**KLHDC7A, Kelch domain-containing protein 7A, Homo sapiens**

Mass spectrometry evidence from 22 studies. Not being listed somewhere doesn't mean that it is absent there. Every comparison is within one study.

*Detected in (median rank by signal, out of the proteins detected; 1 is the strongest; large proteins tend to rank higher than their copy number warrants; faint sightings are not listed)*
  germinal vesicle oocytes  no. 1500 of 6000 (1 study)
  2-cell embryo  no. 1500 of 6100 (1 study)
  blastocyst  no. 2000 of 5800 (1 study)
  kidney tubulointerstitium  no. 2400 of 6800 (1 study)
  kidney tubules  no. 2300 of 5000 (1 study)
  kidney  no. 2700 of 6400 (1 study)
  RCC4 cells  no. 3000 of 6300 (1 study)
  induced pluripotent stem cells  no. 4200 of 8000 (1 study)
  embryonic stem cells  no. 3400 of 5100 (1 study)
  kidney cortex  no. 4000 of 6200 (1 study)
  A549 cells  no. 4600 of 7900 (1 study)
  A549 cells (Homo sapiens with Influenza A virus)  no. 5200 of 8600 (1 study)

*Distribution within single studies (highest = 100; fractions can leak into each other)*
  T47D cells 100, HCC1419 cells 43, MDA-MB-157 cells 41, CAL-51 cells 39, down to BT-20 cells 29

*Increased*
  cisplatin vs dimethylformamide vehicle, in human A549 lung carcinoma cells: 1.6x (n=5)
  gefitinib-resistant HCC827/GR vs parental HCC827, in human HCC827 lung adenocarcinoma cells: quantified only in GR resistant (n=3)
  rosiglitazone vs DMSO (8 days), in in vitro differentiated human SGBS adipocytes: 3.2x (n=3)
  10 µM TBBPS vs DMSO (8 days), in in vitro differentiated human SGBS adipocytes: 2x (n=4)
  10 µM TCBPS vs DMSO (8 days), in in vitro differentiated human SGBS adipocytes: 2.3x (n=4)
  hypoxia vs normoxia, both at pH 6.4, in human SW1222 colorectal cancer cells: 2.5x (n=3)

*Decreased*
  embryoid body differentiation vs undifferentiated stem cells, in embryoid bodies differentiated from human H9 embryonic stem cells vs human H9 embryonic stem cells: 1.4x (n=3)
  embryoid body differentiation vs undifferentiated stem cells, in embryoid bodies differentiated from human HS980 embryonic stem cells vs human HS980 embryonic stem cells: 1.4x (n=3)
  day 1 vs day 0 of neuronal differentiation, in H9 human embryonic stem cells differentiating into induced neurons by NGN2 induction: 6.4x (n=2)
  day 2 vs day 0 of neuronal differentiation, in H9 human embryonic stem cells differentiating into induced neurons by NGN2 induction: 36x (n=2)
  day 4 vs day 0 of neuronal differentiation, in H9 human embryonic stem cells differentiating into induced neurons by NGN2 induction: 21x (n=2)
  day 6 vs day 0 of neuronal differentiation, in H9 human embryonic stem cells differentiating into induced neurons by NGN2 induction: 52x (n=2); this study has 3 more such comparisons
  day 7 of neuronal induction vs undifferentiated iPSCs, in human iPSC-derived cells carrying doxycycline-inducible NGN2, cultured feeder-free: quantified only in iPSC (n=3)
  day 14 of neuronal induction vs undifferentiated iPSCs, in human iPSC-derived cells carrying doxycycline-inducible NGN2, cultured feeder-free: quantified only in iPSC (n=3)
  iPSC-derived endothelial cells (day 21) vs undifferentiated iPSCs, in human iPSC-derived endothelial cells vs human induced pluripotent stem cells: quantified only in iPSC (n=3)
  day 3 of neuronal differentiation vs undifferentiated iPSCs, in human KOLF2.1J iPSCs differentiated into neurons in culture: quantified only in day 0 (n=5)
  squamous cell carcinoma vs adenocarcinoma, in early-stage non-small cell lung cancer tumours: 1.7x (n=32)
  10 µM TBBPA vs DMSO (8 days), in in vitro differentiated human SGBS adipocytes: 6.2x (n=4)
  10 µM TCBPA vs DMSO (8 days), in in vitro differentiated human SGBS adipocytes: 3.7x (n=4)

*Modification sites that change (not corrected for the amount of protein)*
  S365 phosphorylation (Q5VTJ3): 2 µM rosiglitazone vs solvent control, in differentiated human SGBS adipocytes at day 12: 2.5x higher (n=4)